== SAOUHSC_00580 (UPF0741 protein SAOUHSC_00580) in Staphylococcus aureus ==

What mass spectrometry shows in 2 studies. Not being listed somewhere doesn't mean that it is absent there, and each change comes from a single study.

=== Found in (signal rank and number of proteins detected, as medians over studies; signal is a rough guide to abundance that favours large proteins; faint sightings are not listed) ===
* cultured cells — rank 1100 of 1800 (1 study)

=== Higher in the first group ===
* monensin-resistant mutant 3 vs susceptible parent strain [Staphylococcus aureus USA300 JE2 strains grown in Mueller-Hinton broth]: 1.4× (n=2)

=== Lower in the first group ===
* stationary phase vs exponential phase [Staphylococcus aureus NCTC8325 cultures in Mueller-Hinton broth]: 10× (n=4)